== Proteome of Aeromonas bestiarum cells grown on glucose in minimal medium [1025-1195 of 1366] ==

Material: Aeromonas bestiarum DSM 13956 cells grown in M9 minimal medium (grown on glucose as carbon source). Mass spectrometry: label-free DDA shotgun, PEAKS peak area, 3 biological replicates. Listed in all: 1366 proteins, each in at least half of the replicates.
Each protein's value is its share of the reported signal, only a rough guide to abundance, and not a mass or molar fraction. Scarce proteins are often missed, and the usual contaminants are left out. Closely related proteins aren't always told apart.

{"rank": 1025, "gene name": "CK910_05510", "name": "Nicotinamidase", "abundance (ppm)": 19}
{"rank": 1026, "gene name": "CK910_04045", "name": "Gamma carbonic anhydrase family protein", "abundance (ppm)": 19}
{"rank": 1027, "gene name": "rph", "name": "Ribonuclease PH", "abundance (ppm)": 19}
{"rank": 1028, "gene name": "CK910_11040", "name": "Penicillin-binding protein 1A", "abundance (ppm)": 19}
{"rank": 1029, "gene name": "CK910_09060", "name": "DUF2799 domain-containing protein", "abundance (ppm)": 19}
{"rank": 1030, "gene name": "CK910_05995", "name": "Cell division protein", "abundance (ppm)": 19}
{"rank": 1031, "gene name": "CK910_09055", "name": "Haloacid dehalogenase", "abundance (ppm)": 19}
{"rank": 1032, "gene name": "CK910_17305", "name": "DUF3379 domain-containing protein", "abundance (ppm)": 18}
{"rank": 1033, "gene name": "CK910_19525", "name": "Isoaspartyl dipeptidase", "abundance (ppm)": 18}
{"rank": 1034, "gene name": "CK910_17895", "name": "ABC-F family ATPase", "abundance (ppm)": 18}
{"rank": 1035, "gene name": "fdhD", "name": "Sulfur carrier protein FdhD", "abundance (ppm)": 18}
{"rank": 1036, "gene name": "CK910_00540", "name": "Acetolactate synthase", "abundance (ppm)": 18}
{"rank": 1037, "gene name": "CK910_11205", "name": "Uridine phosphorylase", "abundance (ppm)": 18}
{"rank": 1038, "gene name": "nhaB", "name": "Na(+)/H(+) antiporter NhaB", "abundance (ppm)": 18}
{"rank": 1039, "gene name": "CK910_09215", "name": "NfeD family protein", "abundance (ppm)": 18}
{"rank": 1040, "gene name": "CK910_17540", "name": "Oxidoreductase", "abundance (ppm)": 18}
{"rank": 1041, "gene name": "CK910_05625", "name": "DUF5610 domain-containing protein", "abundance (ppm)": 18}
{"rank": 1042, "gene name": "CK910_23305", "name": "Metal-dependent carboxypeptidase", "abundance (ppm)": 18}
{"rank": 1043, "gene name": "CK910_17685", "name": "Alpha/beta hydrolase", "abundance (ppm)": 18}
{"rank": 1044, "gene name": "CK910_05040", "name": "NAD(P)H-flavin reductase", "abundance (ppm)": 18}
{"rank": 1045, "gene name": "CK910_18915", "name": "LemA family protein", "abundance (ppm)": 18}
{"rank": 1046, "gene name": "CK910_01350", "name": "MarR family transcriptional regulator", "abundance (ppm)": 18}
{"rank": 1047, "gene name": "CK910_16900", "name": "Acylphosphatase", "abundance (ppm)": 18}
{"rank": 1048, "gene name": "CK910_16675", "name": "Short chain dehydrogenase", "abundance (ppm)": 18}
{"rank": 1049, "gene name": "guaB", "name": "Inosine-5'-monophosphate dehydrogenase", "abundance (ppm)": 18}
{"rank": 1050, "gene name": "CK910_12420", "name": "Anthranilate synthase component 1", "abundance (ppm)": 18}
{"rank": 1051, "gene name": "lon", "name": "Lon protease", "abundance (ppm)": 17}
{"rank": 1052, "gene name": "CK910_22055", "name": "Phosphate-binding protein", "abundance (ppm)": 17}
{"rank": 1053, "gene name": "secE", "name": "Protein translocase subunit SecE", "abundance (ppm)": 17}
{"rank": 1054, "gene name": "pyrB", "name": "Aspartate carbamoyltransferase", "abundance (ppm)": 17}
{"rank": 1055, "gene name": "pyrG", "name": "CTP synthase", "abundance (ppm)": 17}
{"rank": 1056, "gene name": "rho", "name": "Transcription termination factor Rho", "abundance (ppm)": 17}
{"rank": 1057, "gene name": "CK910_19255", "name": "Cell division protein ZapA", "abundance (ppm)": 17}
{"rank": 1058, "gene name": "CK910_07460", "name": "Cobalamin biosynthesis protein CobW", "abundance (ppm)": 17}
{"rank": 1059, "gene name": "CK910_15270", "name": "Uncharacterized protein", "abundance (ppm)": 17}
{"rank": 1060, "gene name": "dut", "name": "Deoxyuridine 5'-triphosphate nucleotidohydrolase", "abundance (ppm)": 17}
{"rank": 1061, "gene name": "CK910_22215", "name": "DUF3862 domain-containing protein", "abundance (ppm)": 17}
{"rank": 1062, "gene name": "rnhB", "name": "Ribonuclease HII", "abundance (ppm)": 16}
{"rank": 1063, "gene name": "CK910_12085", "name": "Siderophore-interacting protein", "abundance (ppm)": 16}
{"rank": 1064, "gene name": "CK910_04745", "name": "TonB-dependent siderophore receptor", "abundance (ppm)": 16}
{"rank": 1065, "gene name": "fabF", "name": "3-oxoacyl-[acyl-carrier-protein] synthase 2", "abundance (ppm)": 16}
{"rank": 1066, "gene name": "pseB", "name": "UDP-N-acetylglucosamine 4 6-dehydratase (Inverting)", "abundance (ppm)": 16}
{"rank": 1067, "gene name": "cysQ", "name": "3'(2') 5'-bisphosphate nucleotidase CysQ", "abundance (ppm)": 16}
{"rank": 1068, "gene name": "CK910_14815", "name": "Uncharacterized protein", "abundance (ppm)": 16}
{"rank": 1069, "gene name": "CK910_19655", "name": "HTH-type transcriptional regulator HdfR", "abundance (ppm)": 16}
{"rank": 1070, "gene name": "CK910_21210", "name": "Flagellar motor switch protein FliM", "abundance (ppm)": 16}
{"rank": 1071, "gene name": "CK910_06305", "name": "DNA-binding response regulator", "abundance (ppm)": 16}
{"rank": 1072, "gene name": "rplP", "name": "50S ribosomal protein L16", "abundance (ppm)": 16}
{"rank": 1073, "gene name": "CK910_09660", "name": "YgdI/YgdR family lipoprotein", "abundance (ppm)": 16}
{"rank": 1074, "gene name": "lptB", "name": "Lipopolysaccharide export system ATP-binding protein LptB", "abundance (ppm)": 16}
{"rank": 1075, "gene name": "CK910_02105", "name": "ADP compounds hydrolase NudE", "abundance (ppm)": 16}
{"rank": 1076, "gene name": "CK910_01395", "name": "Uncharacterized protein", "abundance (ppm)": 16}
{"rank": 1077, "gene name": "CK910_01310", "name": "Amidase", "abundance (ppm)": 16}
{"rank": 1078, "gene name": "CK910_00375", "name": "t(6)A37 threonylcarbamoyladenosine biosynthesis protein TsaE", "abundance (ppm)": 16}
{"rank": 1079, "gene name": "ppk1", "name": "Polyphosphate kinase", "abundance (ppm)": 15}
{"rank": 1080, "gene name": "CK910_00670", "name": "Molybdopterin-binding oxidoreductase", "abundance (ppm)": 15}
{"rank": 1081, "gene name": "CK910_04105", "name": "SCO family protein", "abundance (ppm)": 15}
{"rank": 1082, "gene name": "CK910_21000", "name": "50S ribosomal protein L16 arginine hydroxylase", "abundance (ppm)": 15}
{"rank": 1083, "gene name": "CK910_08175", "name": "Damage-inducible protein CinA", "abundance (ppm)": 15}
{"rank": 1084, "gene name": "CK910_23500", "name": "Uncharacterized protein", "abundance (ppm)": 15}
{"rank": 1085, "gene name": "CK910_17820", "name": "Crotonase", "abundance (ppm)": 15}
{"rank": 1086, "gene name": "hutX", "name": "Heme utilization cystosolic carrier protein HutX", "abundance (ppm)": 15}
{"rank": 1087, "gene name": "CK910_05655", "name": "Aminopeptidase", "abundance (ppm)": 15}
{"rank": 1088, "gene name": "CK910_11875", "name": "Exopolysaccharide biosynthesis protein", "abundance (ppm)": 15}
{"rank": 1089, "gene name": "CK910_09020", "name": "Organic hydroperoxide reductase", "abundance (ppm)": 15}
{"rank": 1090, "gene name": "livG", "name": "High-affinity branched-chain amino acid ABC transporter ATP-binding protein LivG", "abundance (ppm)": 15}
{"rank": 1091, "gene name": "CK910_20590", "name": "LysR family transcriptional regulator", "abundance (ppm)": 15}
{"rank": 1092, "gene name": "hutZ", "name": "Heme utilization protein HutZ", "abundance (ppm)": 15}
{"rank": 1093, "gene name": "CK910_20070", "name": "Two-component system response regulator NarL", "abundance (ppm)": 15}
{"rank": 1094, "gene name": "glgX", "name": "Glycogen debranching enzyme GlgX", "abundance (ppm)": 15}
{"rank": 1095, "gene name": "cspD", "name": "Cold shock-like protein CspD", "abundance (ppm)": 15}
{"rank": 1096, "gene name": "CK910_00835", "name": "Peptidoglycan-binding protein", "abundance (ppm)": 15}
{"rank": 1097, "gene name": "CK910_18845", "name": "DNA repair protein", "abundance (ppm)": 14}
{"rank": 1098, "gene name": "pyrI", "name": "Aspartate carbamoyltransferase regulatory chain", "abundance (ppm)": 14}
{"rank": 1099, "gene name": "CK910_18195", "name": "Uncharacterized protein", "abundance (ppm)": 14}
{"rank": 1100, "gene name": "fadE", "name": "Acyl-coenzyme A dehydrogenase", "abundance (ppm)": 14}
{"rank": 1101, "gene name": "CK910_18935", "name": "Chemotaxis protein MotA", "abundance (ppm)": 14}
{"rank": 1102, "gene name": "CK910_08770", "name": "DUF4426 domain-containing protein", "abundance (ppm)": 14}
{"rank": 1103, "gene name": "CK910_12245", "name": "Efflux pump membrane transporter", "abundance (ppm)": 14}
{"rank": 1104, "gene name": "CK910_19670", "name": "Glycerophosphodiester phosphodiesterase", "abundance (ppm)": 14}
{"rank": 1105, "gene name": "CK910_20310", "name": "Flavodoxin", "abundance (ppm)": 14}
{"rank": 1106, "gene name": "CK910_23445", "name": "U32 family peptidase", "abundance (ppm)": 14}
{"rank": 1107, "gene name": "CK910_18410", "name": "Hydrogenase 2 large subunit", "abundance (ppm)": 14}
{"rank": 1108, "gene name": "CK910_19605", "name": "Nucleoid-associated protein YejK", "abundance (ppm)": 14}
{"rank": 1109, "gene name": "CK910_07825", "name": "Probable Fe(2+)-trafficking protein", "abundance (ppm)": 14}
{"rank": 1110, "gene name": "ispF", "name": "2-C-methyl-D-erythritol 2 4-cyclodiphosphate synthase", "abundance (ppm)": 14}
{"rank": 1111, "gene name": "CK910_00500", "name": "Glycine cleavage system transcriptional repressor", "abundance (ppm)": 14}
{"rank": 1112, "gene name": "CK910_11660", "name": "Tungsten ABC transporter substrate-binding protein", "abundance (ppm)": 13}
{"rank": 1113, "gene name": "CK910_19965", "name": "Chemotaxis protein", "abundance (ppm)": 13}
{"rank": 1114, "gene name": "pyrF", "name": "Orotidine 5'-phosphate decarboxylase", "abundance (ppm)": 13}
{"rank": 1115, "gene name": "CK910_02030", "name": "Transcriptional regulator", "abundance (ppm)": 13}
{"rank": 1116, "gene name": "CK910_10165", "name": "Dihydrofolate reductase", "abundance (ppm)": 13}
{"rank": 1117, "gene name": "CK910_19240", "name": "FAD-dependent 2-octaprenylphenol hydroxylase", "abundance (ppm)": 13}
{"rank": 1118, "gene name": "CK910_16550", "name": "Cytochrome C oxidase Cbb3", "abundance (ppm)": 13}
{"rank": 1119, "gene name": "CK910_15730", "name": "Chemotaxis protein", "abundance (ppm)": 13}
{"rank": 1120, "gene name": "rbsD", "name": "D-ribose pyranase", "abundance (ppm)": 13}
{"rank": 1121, "gene name": "CK910_02865", "name": "DNA-binding response regulator", "abundance (ppm)": 13}
{"rank": 1122, "gene name": "fumC", "name": "Fumarate hydratase class II", "abundance (ppm)": 13}
{"rank": 1123, "gene name": "CK910_01085", "name": "Sugar kinase", "abundance (ppm)": 13}
{"rank": 1124, "gene name": "CK910_20090", "name": "Putative gluconeogenesis factor", "abundance (ppm)": 13}
{"rank": 1125, "gene name": "era", "name": "", "abundance (ppm)": 13}
{"rank": 1126, "gene name": "psuG", "name": "Pseudouridine-5'-phosphate glycosidase", "abundance (ppm)": 13}
{"rank": 1127, "gene name": "CK910_04220", "name": "Uncharacterized protein", "abundance (ppm)": 13}
{"rank": 1128, "gene name": "CK910_12600", "name": "Dihydrolipoamide acetyltransferase component of pyruvate dehydrogenase complex", "abundance (ppm)": 13}
{"rank": 1129, "gene name": "hisD", "name": "Histidinol dehydrogenase", "abundance (ppm)": 13}
{"rank": 1130, "gene name": "CK910_16885", "name": "Iron-sulfur cluster carrier protein", "abundance (ppm)": 12}
{"rank": 1131, "gene name": "CK910_04395", "name": "Ferritin", "abundance (ppm)": 12}
{"rank": 1132, "gene name": "CK910_01435", "name": "Quinone oxidoreductase", "abundance (ppm)": 12}
{"rank": 1133, "gene name": "CK910_06205", "name": "Purine nucleoside phosphorylase", "abundance (ppm)": 12}
{"rank": 1134, "gene name": "apaH", "name": "Bis(5'-nucleosyl)-tetraphosphatase symmetrical", "abundance (ppm)": 12}
{"rank": 1135, "gene name": "CK910_17870", "name": "Enoyl-CoA hydratase", "abundance (ppm)": 12}
{"rank": 1136, "gene name": "CK910_19930", "name": "Selenoprotein W-like protein", "abundance (ppm)": 12}
{"rank": 1137, "gene name": "CK910_22575", "name": "Alpha/beta hydrolase", "abundance (ppm)": 12}
{"rank": 1138, "gene name": "CK910_06730", "name": "Methyl-accepting chemotaxis protein", "abundance (ppm)": 12}
{"rank": 1139, "gene name": "ptsN", "name": "PTS IIA-like nitrogen-regulatory protein PtsN", "abundance (ppm)": 12}
{"rank": 1140, "gene name": "cyaY", "name": "Iron-sulfur cluster assembly protein CyaY", "abundance (ppm)": 12}
{"rank": 1141, "gene name": "mpl", "name": "UDP-N-acetylmuramate--L-alanyl-gamma-D-glutamyl-meso-2 6-diaminoheptandioate ligase", "abundance (ppm)": 12}
{"rank": 1142, "gene name": "cdd", "name": "Cytidine deaminase", "abundance (ppm)": 12}
{"rank": 1143, "gene name": "CK910_11640", "name": "Molybdopterin molybdenumtransferase", "abundance (ppm)": 12}
{"rank": 1144, "gene name": "CK910_12760", "name": "Flagellar hook-associated protein 1", "abundance (ppm)": 12}
{"rank": 1145, "gene name": "coaA", "name": "Pantothenate kinase", "abundance (ppm)": 12}
{"rank": 1146, "gene name": "CK910_14835", "name": "LD-carboxypeptidase", "abundance (ppm)": 12}
{"rank": 1147, "gene name": "galE", "name": "UDP-glucose 4-epimerase", "abundance (ppm)": 12}
{"rank": 1148, "gene name": "hydA", "name": "Dihydropyrimidinase", "abundance (ppm)": 12}
{"rank": 1149, "gene name": "CK910_16240", "name": "PhzF family phenazine biosynthesis protein", "abundance (ppm)": 12}
{"rank": 1150, "gene name": "ubiF", "name": "2-octaprenyl-3-methyl-6-methoxy-1 4-benzoquinol hydroxylase", "abundance (ppm)": 12}
{"rank": 1151, "gene name": "cpdA", "name": "3' 5'-cyclic adenosine monophosphate phosphodiesterase CpdA", "abundance (ppm)": 12}
{"rank": 1152, "gene name": "rnc", "name": "Ribonuclease 3", "abundance (ppm)": 12}
{"rank": 1153, "gene name": "vasA", "name": "Type VI secretion system baseplate subunit TssF", "abundance (ppm)": 11}
{"rank": 1154, "gene name": "CK910_18735", "name": "Histidine kinase", "abundance (ppm)": 11}
{"rank": 1155, "gene name": "CK910_08120", "name": "High-affinity zinc uptake system protein ZnuA", "abundance (ppm)": 11}
{"rank": 1156, "gene name": "lolA", "name": "Outer-membrane lipoprotein carrier protein", "abundance (ppm)": 11}
{"rank": 1157, "gene name": "arnT", "name": "Undecaprenyl phosphate-alpha-4-amino-4-deoxy-L-arabinose arabinosyl transferase", "abundance (ppm)": 11}
{"rank": 1158, "gene name": "CK910_04855", "name": "Transcriptional regulator", "abundance (ppm)": 11}
{"rank": 1159, "gene name": "CK910_05545", "name": "Acetolactate synthase 2 small subunit", "abundance (ppm)": 11}
{"rank": 1160, "gene name": "napA", "name": "Periplasmic nitrate reductase", "abundance (ppm)": 11}
{"rank": 1161, "gene name": "rpmB", "name": "50S ribosomal protein L28", "abundance (ppm)": 11}
{"rank": 1162, "gene name": "rsgA", "name": "Small ribosomal subunit biogenesis GTPase RsgA", "abundance (ppm)": 11}
{"rank": 1163, "gene name": "zapE", "name": "Cell division protein ZapE", "abundance (ppm)": 11}
{"rank": 1164, "gene name": "ubiG", "name": "Ubiquinone biosynthesis O-methyltransferase", "abundance (ppm)": 11}
{"rank": 1165, "gene name": "gpsA", "name": "Glycerol-3-phosphate dehydrogenase", "abundance (ppm)": 11}
{"rank": 1166, "gene name": "CK910_09150", "name": "L D-transpeptidase", "abundance (ppm)": 11}
{"rank": 1167, "gene name": "ffh", "name": "Signal recognition particle protein", "abundance (ppm)": 11}
{"rank": 1168, "gene name": "CK910_06965", "name": "DUF3103 domain-containing protein", "abundance (ppm)": 11}
{"rank": 1169, "gene name": "CK910_01610", "name": "Transcriptional regulator", "abundance (ppm)": 11}
{"rank": 1170, "gene name": "fur", "name": "Ferric uptake regulation protein", "abundance (ppm)": 11}
{"rank": 1171, "gene name": "CK910_05890", "name": "MOSC domain-containing protein", "abundance (ppm)": 11}
{"rank": 1172, "gene name": "CK910_03305", "name": "C4-dicarboxylate ABC transporter substrate-binding protein", "abundance (ppm)": 10}
{"rank": 1173, "gene name": "ispE", "name": "4-diphosphocytidyl-2-C-methyl-D-erythritol kinase", "abundance (ppm)": 10}
{"rank": 1174, "gene name": "CK910_14585", "name": "Pyridoxal phosphate-dependent aminotransferase", "abundance (ppm)": 10}
{"rank": 1175, "gene name": "tolQ", "name": "Tol-Pal system protein TolQ", "abundance (ppm)": 10}
{"rank": 1176, "gene name": "rimP", "name": "Ribosome maturation factor RimP", "abundance (ppm)": 10}
{"rank": 1177, "gene name": "mltG", "name": "Endolytic murein transglycosylase", "abundance (ppm)": 10}
{"rank": 1178, "gene name": "CK910_13410", "name": "Cytochrome c-553", "abundance (ppm)": 10}
{"rank": 1179, "gene name": "CK910_04485", "name": "Lysophospholipase", "abundance (ppm)": 10}
{"rank": 1180, "gene name": "proS", "name": "Proline--tRNA ligase", "abundance (ppm)": 10}
{"rank": 1181, "gene name": "CK910_10115", "name": "Uncharacterized protein", "abundance (ppm)": 10}
{"rank": 1182, "gene name": "CK910_21035", "name": "Uncharacterized protein", "abundance (ppm)": 10}
{"rank": 1183, "gene name": "CK910_20480", "name": "Uncharacterized protein", "abundance (ppm)": 10}
{"rank": 1184, "gene name": "CK910_03025", "name": "Cell shape-determining protein MreC", "abundance (ppm)": 9.9}
{"rank": 1185, "gene name": "CK910_02765", "name": "OMP_b-brl domain-containing protein", "abundance (ppm)": 9.8}
{"rank": 1186, "gene name": "CK910_09010", "name": "ADP-ribose pyrophosphatase", "abundance (ppm)": 9.8}
{"rank": 1187, "gene name": "CK910_02210", "name": "X-Pro aminopeptidase", "abundance (ppm)": 9.6}
{"rank": 1188, "gene name": "CK910_01960", "name": "N-acetylglucosamine-binding protein GbpA", "abundance (ppm)": 9.6}
{"rank": 1189, "gene name": "scpB", "name": "SMC-Scp complex subunit ScpB", "abundance (ppm)": 9.2}
{"rank": 1190, "gene name": "CK910_23170", "name": "Helix-turn-helix-type transcriptional regulator", "abundance (ppm)": 9.2}
{"rank": 1191, "gene name": "CK910_14790", "name": "Peptidase M3", "abundance (ppm)": 9.2}
{"rank": 1192, "gene name": "uppS", "name": "Ditrans polycis-undecaprenyl-diphosphate synthase ((2E 6E)-farnesyl-diphosphate specific)", "abundance (ppm)": 9}
{"rank": 1193, "gene name": "CK910_23215", "name": "FlgO domain-containing protein", "abundance (ppm)": 9}
{"rank": 1194, "gene name": "CK910_22770", "name": "Efflux pump membrane transporter", "abundance (ppm)": 9}
{"rank": 1195, "gene name": "CK910_02995", "name": "Amidohydrolase", "abundance (ppm)": 9}